# Akap9, A-kinase anchor protein 9, Mus musculus

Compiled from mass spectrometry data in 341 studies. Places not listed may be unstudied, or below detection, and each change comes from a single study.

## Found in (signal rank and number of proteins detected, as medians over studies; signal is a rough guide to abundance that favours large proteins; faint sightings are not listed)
MH22a cells; rank 80 of 6300 (1 study)
colon epithelium (Mus musculus with Citrobacter rodentium); rank 170 of 6300 (1 study)
cortical neurons (Mus musculus with West Nile virus); rank 190 of 4800 (1 study)
embryo head; rank 230 of 7400 (1 study)
B16-F10 cells; rank 310 of 7400 (1 study)
cortical GFP-negative cells; rank 310 of 3900 (2 studies, 160 to 460)
ML-1 cells; rank 570 of 7000 (1 study)
diaphragm; rank 540 of 6100 (1 study)
muscle; rank 450 of 3500 (1 study)
NSC-34 cells; rank 610 of 6300 (1 study)
Th17 cells; rank 730 of 6000 (1 study)
forebrain; rank 880 of 7600 (1 study)
J774A.1 cells (Mus musculus with Mycobacterium smegmatis); rank 220 of 430 (1 study)
lymph node T cells; rank 910 of 7000 (1 study)
C2C12 cells; rank 1000 of 7200 (1 study)
J774A.1 cells; rank 250 of 430 (1 study)
cardiomyocytes; rank 910 of 5500 (3 studies, 390 to 2900)
podocytes; rank 1100 of 7400 (1 study)
NIH-3T3 cells; rank 920 of 5300 (6 studies, 430 to 4500)
quadriceps muscle; rank 810 of 4000 (1 study)
muscle stem cells; rank 990 of 5900 (2 studies, 880 to 1100)
bone marrow-derived macrophages (Mus musculus with Mycobacterium avium); rank 600 of 2100 (1 study)
heart infarct border zone; rank 710 of 2900 (1 study)
lung fibroblasts; rank 1100 of 7100 (1 study)
neocortex; rank 1000 of 5100 (1 study)
kidney medullary cells; rank 930 of 4200 (1 study)
Th2 cells; rank 1200 of 7200 (2 studies, 660 to 1800)
spermatocytes; rank 1200 of 7000 (1 study)
cortical astrocytes; rank 1200 of 6500 (1 study)
intestinal dendritic cells; rank 380 of 580 (1 study)
LM3 cells; rank 1300 of 5800 (1 study)
fibroblasts; rank 1500 of 7900 (1 study)
glomeruli; rank 1700 of 9700 (1 study)
tibialis anterior muscle; rank 960 of 3000 (1 study)
intestinal epithelial cells; rank 1500 of 7300 (1 study)
embryo; rank 1300 of 5400 (2 studies, 130 to 2500)
activated CD4+ T cells; rank 1300 of 4600 (2 studies)
cecal submucosal edema; rank 890 of 2100 (1 study)
RAW264.7 cells (Mus musculus with Streptococcus suis); rank 1000 of 2800 (1 study)
sublingual gland; rank 1200 of 3900 (1 study)
thalamus; rank 1900 of 8800 (1 study)
cortical neurons; rank 1500 of 5800 (6 studies, 160 to 2900)
calvarial osteoblasts; rank 1400 of 4800 (1 study)
N9 microglia; rank 1600 of 6300 (1 study)
hepatocytes; rank 1500 of 5800 (2 studies, 1400 to 1700)
MutuDC cells; rank 1700 of 6400 (1 study)
colon epithelial cells; rank 1400 of 4700 (5 studies, 100 to 2400)
B cells; rank 1600 of 6000 (3 studies, 600 to 3000)
submandibular gland; rank 1300 of 3900 (1 study)
pancreas; rank 1800 of 7000 (3 studies, 230 to 3200)
bone marrow-derived macrophages; rank 1900 of 7000 (4 studies, 930 to 5300)
blood progenitor cells; rank 2100 of 8300 (1 study)
E0771 cells; rank 1800 of 6000 (1 study)
mammary tumor cells; rank 1200 of 2700 (1 study)
spermatogonia; rank 2000 of 7300 (1 study)
distal colon; rank 1800 of 6000 (1 study)
intestinal crypts; rank 1500 of 3800 (2 studies, 1400 to 1500)
KP-1 cells; rank 1500 of 3600 (1 study)
B16 cells; rank 1800 of 5600 (1 study)
proximal colon; rank 1900 of 5900 (1 study)
pancreatic islets; rank 1900 of 5700 (4 studies, 450 to 3200)
spinal cord stem cell cultures; rank 1800 of 4900 (1 study)
bEnd.3 cells; rank 1900 of 5600 (1 study)
frontal cortex; rank 1900 of 5400 (2 studies, 630 to 3100)
heart left ventricle; rank 1700 of 4200 (3 studies, 1300 to 2600)
cochlea; rank 980 of 1500 (1 study)
right atrium; rank 1900 of 5500 (1 study)
primary myoblasts; rank 1700 of 4100 (1 study)
embryonic fibroblasts; rank 2200 of 6500 (13 studies, middle half 1700 to 2500)
4-cell embryo; rank 1200 of 2000 (1 study)
naive CD4+ T cells; rank 1800 of 4200 (2 studies, 1700 to 1800)
liver; rank 2000 of 5400 (38 studies, middle half 1500 to 3200)
ileum; rank 2200 of 6100 (1 study)
left atrium; rank 2100 of 5500 (1 study)
MIN6 cells; rank 2100 of 5600 (2 studies, 1500 to 2700)
brown adipose tissue; rank 2100 of 5400 (4 studies, 1300 to 4400)
iKras PDAC cells; rank 2100 of 5100 (1 study)
induced regulatory T cells; rank 1800 of 3800 (1 study)
kidney; rank 2300 of 5800 (15 studies, middle half 2000 to 3000)
brain; rank 2400 of 6300 (16 studies, middle half 1500 to 3500)
neural stem cells; rank 1900 of 4000 (3 studies, 1100 to 2600)
testis; rank 3000 of 9600 (2 studies, 1700 to 4200)
neuroblastoma tumor; rank 2800 of 8200 (2 studies, 1200 to 4300)
cortical cultures; rank 2000 of 4200 (1 study)
inhibitory forebrain neurons; rank 1900 of 3800 (1 study)
Paneth cells (Mus musculus with Salmonella enterica); rank 2100 of 4600 (1 study)
large intestine; rank 2700 of 7300 (1 study)
posterior presomitic mesoderm; rank 2700 of 7400 (1 study)
neural retina; rank 2500 of 6200 (2 studies, 1800 to 3300)
cerebral cortex; rank 2400 of 5600 (8 studies, middle half 1800 to 3200)
activated B cells; rank 2800 of 7800 (2 studies, 2500 to 3200)
heart; rank 2100 of 4300 (12 studies, middle half 1700 to 2600)
Ba/F3 cells; rank 2400 of 5300 (2 studies, 1700 to 3000)
astrocytes; rank 2700 of 6800 (2 studies, 1700 to 3700)
forebrain excitatory neurons; rank 2200 of 4700 (1 study)
Paneth cells; rank 2200 of 4600 (1 study)
microglia; rank 2700 of 6700 (6 studies, 1400 to 3600)
somites; rank 2900 of 7500 (1 study)
mIMCD-3 cells; rank 2400 of 5100 (2 studies, 2000 to 2800)
alveolar type 2 cells; rank 2100 of 3700 (1 study)
lung adenocarcinoma cells; rank 2500 of 5500 (1 study)
mast cells; rank 2800 of 6600 (1 study)
stomach; rank 3000 of 7700 (3 studies, 2000 to 5100)
olfactory bulb; rank 2400 of 4800 (2 studies, 1900 to 2800)
anterior presomitic mesoderm; rank 3000 of 7500 (1 study)
round spermatids; rank 2900 of 7000 (1 study)
activated splenocytes; rank 2500 of 5000 (1 study)
hypothalamus; rank 2800 of 6600 (2 studies, 2700 to 2900)
C2C12 myotubes; rank 2600 of 5400 (2 studies, 2000 to 3200)
lung; rank 2800 of 6300 (13 studies, middle half 1100 to 3700)
head; rank 2700 of 5800 (1 study)
fetal liver HSPCs; rank 2200 of 3800 (1 study)
pancreatic cancer cells; rank 3000 of 7100 (1 study)
IMG microglial cells; rank 3200 of 8100 (1 study)
brain endothelial cells; rank 2600 of 5500 (1 study)
colon; rank 3100 of 7500 (3 studies, 2700 to 3500)
γδT17 cells; rank 2800 of 6100 (1 study)
dentate gyrus granule cell layer; rank 2200 of 3700 (1 study)
embryonic cerebral cortex; rank 2800 of 6200 (2 studies, 2700 to 3000)
hippocampal CA pyramidal cell layer; rank 2200 of 3800 (1 study)
striatum; rank 2800 of 5800 (6 studies, 260 to 3200)
right ventricle; rank 2600 of 5100 (1 study)
hippocampus; rank 2600 of 5000 (8 studies, middle half 2200 to 3500)
ovary; rank 3100 of 6900 (2 studies, 2200 to 4100)
bone marrow inflammatory monocytes; rank 3100 of 6700 (1 study)
spleen B cells; rank 2900 of 5900 (2 studies, 2400 to 3400)
AML cells; rank 2800 of 5600 (1 study)
prefrontal cortex; rank 3000 of 6200 (3 studies, 1400 to 3300)
gastruloids; rank 2900 of 5500 (1 study)
RAW264.7 cells; rank 3000 of 5700 (2 studies, 2400 to 3500)
CD4+ T cells; rank 3400 of 7200 (4 studies, 1200 to 5000)
small intestine; rank 3100 of 6000 (2 studies, 2500 to 3700)
retina; rank 2700 of 4500 (5 studies, 820 to 3100)
embryonic stem cells; rank 3000 of 5700 (12 studies, middle half 2100 to 3900)
colon (Mus musculus with Citrobacter rodentium); rank 2800 of 4700 (1 study)
gastric epithelial cells; rank 2700 of 4400 (1 study)
CD8+ T cells; rank 3300 of 6800 (8 studies, middle half 1900 to 4500)
KPK cells; rank 2400 of 3700 (1 study)
Hepa 1-6 cells; rank 3600 of 7800 (1 study)
lung tumor; rank 2900 of 5000 (2 studies)
glomerulus; rank 3500 of 7200 (2 studies, 3100 to 4000)
cortical cultures (Mus musculus with Human alphaherpesvirus 1); rank 2700 of 4100 (1 study)
cytotoxic T cells; rank 3400 of 6700 (4 studies, 3000 to 3800)
dorsal root ganglion; rank 4000 of 8800 (2 studies, 3500 to 4400)
thymus; rank 3800 of 8000 (1 study)
intestinal organoids; rank 2900 of 4600 (1 study)
skin fibroblasts; rank 3100 of 5400 (1 study)
T-cell blasts; rank 2700 of 4100 (1 study)
cardiac outflow tract; rank 3400 of 6200 (1 study)
T cells; rank 3500 of 6800 (2 studies, 2500 to 4600)
spinal cord macrophages; rank 3900 of 8400 (1 study)
spleen; rank 3800 of 7400 (6 studies, 920 to 5900)
intestine; rank 4000 of 7800 (2 studies, 3400 to 4500)
skeletal muscle; rank 3300 of 5200 (4 studies, 1500 to 5100)
epididymal white adipose tissue; rank 3100 of 4400 (1 study)
subcutaneous white adipose tissue; rank 3700 of 6100 (1 study)
subcutaneous adipose tissue; rank 4400 of 8700 (1 study)
pericytes; rank 3400 of 5000 (1 study)
visceral adipose tissue; rank 4500 of 8700 (1 study)
Neuro-2a cells; rank 4000 of 7200 (2 studies, 2900 to 5200)
peritoneal mast cells; rank 3300 of 4700 (1 study)
midbrain; rank 3400 of 5100 (1 study)
pelvis; rank 3800 of 6100 (1 study)
gonadal adipose tissue; rank 3900 of 6400 (1 study)
femur; rank 3800 of 6200 (1 study)
cerebellum; rank 4000 of 6700 (2 studies, 3300 to 4700)
tenocytes; rank 3800 of 6200 (1 study)
sciatic nerve; rank 3700 of 5800 (2 studies, 2700 to 4800)
kidney glomerulus; rank 4700 of 8800 (1 study)
primary neurons; rank 4900 of 9200 (1 study)
thoracic aorta; rank 4700 of 7900 (1 study)
adipose tissue; rank 4400 of 6500 (1 study)
forearm bone; rank 4300 of 6400 (1 study)
hepatoma cells; rank 5100 of 8600 (1 study)
bone marrow; rank 4900 of 7600 (2 studies, 4300 to 5600)
pluripotent stem cells; rank 4800 of 7000 (1 study)

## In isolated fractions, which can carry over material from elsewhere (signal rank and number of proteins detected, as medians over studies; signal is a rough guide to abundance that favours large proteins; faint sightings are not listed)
prefrontal cortex, synaptic membranes; rank 120 of 3100 (1 study)
hippocampus, synaptic membranes; rank 150 of 2900 (1 study)
striatum, synaptic membranes; rank 220 of 3000 (1 study)
cerebellum, synaptic membranes; rank 270 of 3000 (1 study)
neocortex, 80S ribosomes; rank 420 of 2200 (1 study)
C2C12 cells, nucleus; rank 690 of 5800 (1 study)
tail tendon, soluble fraction; rank 610 of 2600 (1 study)
pancreas, soluble fraction; rank 780 of 4000 (1 study)
inferior colliculus, synaptosome-enriched P2 fraction; rank 870 of 4700 (1 study)
pachytene/diplotene/diakinesis spermatocytes, chromatin; rank 590 of 2000 (1 study)
C2C12 cells, cytoplasm; rank 1100 of 6900 (1 study)
cancer-associated fibroblasts, culture medium; rank 1000 of 3400 (1 study)
epiblast stem cells, chromatin; rank 1100 of 4000 (1 study)
pluripotent stem cells, chromatin; rank 1300 of 5600 (1 study)
embryonic stem cells, chromatin; rank 2100 of 7900 (1 study)
cerebral cortex, synaptoneurosomes; rank 2400 of 8600 (1 study)

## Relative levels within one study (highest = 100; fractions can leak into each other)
microglia 100, BV-2 cells 17, cultured microglia 11
skeletal muscle 100, large intestine 90, kidney 87, small intestine 87, down to bone marrow 40
fractions of neural stem cells: cytosol 100, whole 39, nucleus 15

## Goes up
TLR9 ligand added vs none, in wild-type B cells stimulated with anti-IgM and anti-CD40 [splenic CD23+ B cells from mice, purified and stimulated in vitro]: 1.4-fold (n=4)
TLR9 ligand added vs none, in Rock1 knockout B cells stimulated with anti-IgM and anti-CD40 [splenic CD23+ B cells from mice, purified and stimulated in vitro]: 1.4-fold (n=4)
cycloheximide (9 h) vs untreated (9 h) [cultured early preimplantation embryos of mice]: 3.6-fold (n=2)
MG132 (9 h) vs untreated (9 h) [cultured early preimplantation embryos of mice]: 4-fold (n=2)
72 h of epiblast-like cell induction vs untreated [mouse embryonic stem cells (E14TG2a) differentiated towards epiblast-like cells]: 2.4-fold (n=4)
mTOR inhibitor (48 h) vs untreated [mouse E14 embryonic stem cells]: 1.9-fold (n=3)
48 h vs 0 h [mouse embryonic stem cell-derived gastruloids]: 1.5-fold (n=3)
96 h vs 0 h [mouse embryonic stem cell-derived gastruloids]: 1.6-fold (n=3)
120 h vs 0 h [mouse embryonic stem cell-derived gastruloids]: 1.7-fold (n=3)
72 h vs 0 h [mouse embryonic stem cell-derived gastruloids]: 1.9-fold (n=3)
heterozygous Chchd10 mutant knock-in vs wild type [heart tissue of mice]: 2.7-fold (n=4)
high-fat diet-induced obesity vs chow-fed control [inguinal white adipose tissue of adult male C57BL/6J mice]: 2.2-fold (n=5)
24 h 2D culture of primary hepatocytes vs whole liver [primary hepatocytes isolated from liver of adult male C57BL/6NTac mice and 2D-cultured vs liver of adult male C57BL/6NTac mice]: 7.2-fold (n=8)
ERK inhibitor (24 h) vs DMSO [primary myoblasts isolated from mouse gastrocnemius muscle and expanded in culture]: 2.1-fold (n=3)

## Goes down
trametinib plus nintedanib (3 days) vs untreated [secreted proteins in concentrated culture supernatant of mouse 9091 pancreatic cancer cells]: 3.4-fold (n=3)
trametinib plus nintedanib (7 days) vs untreated [secreted proteins in concentrated culture supernatant of mouse 9091 pancreatic cancer cells]: 2.5-fold (n=3)
4 weeks vs 1 week of age [brain of C57BL/6J mice]: 1.9-fold (n=9)
Zbed6 knockout vs wild type [C2C12 mouse myoblast cells]: 1.6-fold
wild-type C. rodentium-attached cells (6 dpi) vs uninfected [EpCAM+ colonic epithelial cells sorted from distal colon of C57BL/6 mice]: 1.6-fold (n=3)
CRM12 C. rodentium-attached cells (6 dpi) vs uninfected [EpCAM+ colonic epithelial cells sorted from distal colon of C57BL/6 mice]: 1.5-fold (n=3)
CYLD-deficient vs wild-type, day 4 of reprogramming [mouse embryonic fibroblasts and early iPSC colonies during reprogramming with Yamanaka factors]: 1.7-fold (n=3)
day 3 vs day 0 of reprogramming, CYLD-deficient [mouse embryonic fibroblasts and early iPSC colonies during reprogramming with Yamanaka factors]: 1.5-fold (n=3)
osmotic stress (sucrose 450 mosm/L, 24 h) vs control medium, both Bpgm knockdown [mouse embryonic fibroblast (MEF) cells]: 1.8-fold (n=5)
cycloheximide vs control [mouse NIH/3T3 fibroblasts]: 2.7-fold (n=4)
beta-cell Vps41 knockout vs floxed control [pancreatic islets of female mice]: 1.6-fold (n=3)

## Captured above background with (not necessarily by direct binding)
anti-GR pull-down vs IgG pull-down, in wild-type cells [anti-GR ChIP pull-downs from mouse embryonic fibroblasts]: quantified only in wild-type GR (n=3)
FLAG-Eif4a2 isoform 1 pull-down vs empty FLAG vector [anti-FLAG pull-downs from Eif4a2-knockout mouse embryonic stem cells]: 48-fold (n=3)
FLAG-Eif4a2 PTC pull-down vs empty FLAG vector [anti-FLAG pull-downs from Eif4a2-knockout mouse embryonic stem cells]: 2.8-fold (n=3)
KLF5 antibody pull-down vs IgG control [anti-KLF5 and control IgG immunoprecipitations from mouse E14 embryonic stem cells]: quantified only in ESC KLF5 (n=3)
BirA*-GIT1 proximity labelling vs BirA* alone [streptavidin pull-downs of biotinylated proteins from mouse im-PSC-C2 pancreatic fibroblasts]: quantified only in GIT1 bait (n=3)
wild-type Cplx4 peptide pull-down vs SNARE-binding-deficient mutant Cplx4 peptide pull-down [Cplx4 peptide affinity purifications from detergent extracts of adult mouse retina]: 6.8-fold (n=6, technical repeats)
KLF5 antibody pull-down vs IgG control [anti-KLF5 and control IgG immunoprecipitations from mouse trophoblast stem cells]: quantified only in TSC KLF5 (n=3)

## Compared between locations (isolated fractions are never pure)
isolated brain endothelial cells vs full brain tissue [Mus musculus]: 3.2-fold higher (n=4)
cerebellum vs hippocampus, males [Mus musculus synaptic membranes]: 1.6-fold lower (n=4)
GFP-positive interneurons vs GFP-negative cells, both sham [Mus musculus]: 1.7-fold lower (n=6)
distal vs proximal colon epithelium [Mus musculus]: 3.9-fold lower (n=4)
kidney vs brain [Mus musculus]: 1.3-fold higher (n=2)
kidney vs liver, ZT7 [Mus musculus nuclear extract]: 1.8-fold higher (n=3)
nucleus vs whole cell input [mouse neural stem cells]: 2.7-fold lower (n=4)
nucleus vs cytosol [mouse neural stem cells]: 7-fold lower (n=4)
outer nuclear layer vs photoreceptor segments, in control mice [Mus musculus]: 2.3-fold lower (n=6)
right atrium vs right ventricle [heart tissue of mice]: 2.2-fold higher (n=3)
exosomes vs parental cell lysate [Mus musculus T-cell blasts]: 1.9-fold higher (n=3)

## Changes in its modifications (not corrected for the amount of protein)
S1668 phosphorylation (Q70FJ1): HBSS starvation (1 h) vs fed DMEM, in ULK1-re-expressing cells [ULK1/ULK2 double knockout mouse embryonic fibroblasts]: 3.4-fold higher (n=5)
S2448 phosphorylation (Q70FJ1): EPO vs untreated, wild-type JAK2 [mouse Ba/F3 pro-B cells expressing JAK2]: quantified only in WT untreated (n=4)
S2463 phosphorylation (Q70FJ1): human ULK1 re-expression vs vector control, both starved in HBSS [ULK1/ULK2 double knockout mouse embryonic fibroblasts]: 15-fold higher (n=5)
S3057 and/or T3068 and/or T3069 phosphorylation (Q70FJ1): chronic insulin vs untreated, both insulin-stimulated [mouse 3T3-L1 adipocytes differentiated in culture]: 1.5-fold higher (n=4)
S3057 and/or T3068 and/or T3069 phosphorylation (Q70FJ1): dexamethasone vs untreated, both insulin-stimulated [mouse 3T3-L1 adipocytes differentiated in culture]: 1.7-fold lower (n=4)
S3057 and/or T3068 and/or T3069 phosphorylation (Q70FJ1): TNF vs untreated, both insulin-stimulated [mouse 3T3-L1 adipocytes differentiated in culture]: 1.8-fold lower (n=4)
S3694 phosphorylation (Q70FJ1): insulin stimulation vs no insulin, both untreated [3T3-L1 adipocytes differentiated in culture from fibroblasts]: 2.5-fold higher (n=4)
S3694 phosphorylation (Q70FJ1): quizartinib (24 h) vs untreated [mouse Ba/F3 cells expressing FLT3-ITD with the insertion in the juxtamembrane domain]: 2.6-fold lower (n=4)
S3694 phosphorylation (Q70FJ1): pilocarpine-induced status epilepticus vs mock treatment, both 4 h after, diazepam given to both [hippocampus of adult male C57BL/6N mice]: 2.1-fold higher (n=4)